Myosin-binding protein H (MYBPH) in Homo sapiens

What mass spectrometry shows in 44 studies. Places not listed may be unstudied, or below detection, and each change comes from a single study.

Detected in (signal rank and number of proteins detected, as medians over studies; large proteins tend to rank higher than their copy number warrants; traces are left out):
- type 2 skeletal muscle fibers: rank 200 of 1900 (1 study)
- type 1 skeletal muscle fibers: rank 240 of 1900 (1 study)
- tonsil: rank 450 of 2200 (1 study)
- skeletal muscle: rank 500 of 2100 (15 studies, middle half 430 to 940)
- myotubes: rank 580 of 2300 (2 studies, 570 to 590)
- soleus muscle: rank 1000 of 4700 (2 studies, 770 to 1300)
- skeletal muscle fibers: rank 730 of 2000 (6 studies, 320 to 1100)
- OCI-AML3 cells: rank 1400 of 4300 (3 studies, 1300 to 2600)
- midbrain organoids: rank 2000 of 6300 (1 study)
- myoblasts: rank 1200 of 2000 (1 study)
- iPSC-derived myoblasts: rank 2800 of 5700 (1 study)
- MV4-11 cells: rank 3300 of 7400 (3 studies, 2600 to 3500)
- head and neck squamous cell carcinoma tumor: rank 6100 of 9200 (1 study)

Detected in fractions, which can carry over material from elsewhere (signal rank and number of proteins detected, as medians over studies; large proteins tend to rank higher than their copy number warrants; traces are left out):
- myotubes, culture medium: rank 370 of 2500 (1 study)
- skeletal muscle, mitochondria-enriched fraction: rank 280 of 1100 (1 study)
- myoblasts, membranes: rank 800 of 3000 (1 study)

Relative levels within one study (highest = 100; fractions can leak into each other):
- OCI-AML3 cells 100, MV4-11 cells 7, THP-1 cells 2, OCI-AML5 cells 1
- COG-LL-402h cells 100, COG-LL-319h cells 49, MHH-CALL-3 cells 44, Kasumi-2 cells 22, down to DND-41 cells 1

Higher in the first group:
- testosterone, follistatin and myokine cocktail combined vs untreated — human embryonic stem cell-derived skeletal muscle myotubes (GENEA016 line) differentiated in culture — 2x (n=3)
- follistatin vs untreated — human embryonic stem cell-derived skeletal muscle myotubes (GENEA016 line) differentiated in culture — 2x (n=3)
- differentiation day 2 (48 h) vs proliferating myoblasts (day -1) — immortalized human KM155C25 skeletal muscle satellite cells — 2.5x (n=3)
- differentiation day 3 (72 h) vs proliferating myoblasts (day -1) — immortalized human KM155C25 skeletal muscle satellite cells — 4.3x (n=3)
- differentiation day 4 (96 h) vs proliferating myoblasts (day -1) — immortalized human KM155C25 skeletal muscle satellite cells — 4.8x (n=3)
- PMA (96 h) vs untreated — human MO3.13 oligodendroglial cell line — quantified only in PMA 96 h (n=3)
- PMA vs untreated — human MO3.13 oligodendroglial cell line — quantified only in PMA (n=3)
- differentiation medium vs proliferation medium — immortalized human skeletal muscle cells (7304.1 line) in differentiation medium vs immortalized human skeletal muscle cells (7304.1 line) in proliferation medium — 4x (n=3)
- IGF1 supplementation vs none, day 3 of differentiation — primary human myotubes differentiated in culture from skeletal muscle myoblasts in serum-free medium — 3.4x (n=4)
- IGF1 supplementation vs none, day 5 of differentiation — primary human myotubes differentiated in culture from skeletal muscle myoblasts in serum-free medium — 3.1x (n=4)
- IGF1 supplementation vs none, day 9 of differentiation — primary human myotubes differentiated in culture from skeletal muscle myoblasts in serum-free medium — 3.2x (n=4)
- IGF1 supplementation vs none, day 10 of differentiation — primary human myotubes differentiated in culture from skeletal muscle myoblasts in serum-free medium — 3.4x (n=4); this study has 2 more such comparisons
- long-term endurance training vs untrained, in men — vastus lateralis skeletal muscle of adult men — 2x (n=9)
- long-term endurance training vs untrained, in women — vastus lateralis skeletal muscle of adult women — 1.6x (n=8)
- 8 weeks of resistance training vs before training, type II fibers — pooled type II muscle fibers from skeletal muscle of women — 1.7x (n=12)
- after vs before 4 weeks of resistance training — pooled Type II muscle fibres from vastus lateralis of young men in the resistance training group — 2.4x (n=9)

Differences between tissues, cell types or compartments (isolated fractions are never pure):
- type II vs type I fibers, before training — Homo sapiens skeletal muscle — 1.8x higher (n=12)
- type II vs type I fibers, before training — Homo sapiens skeletal muscle — 2.6x higher (n=12)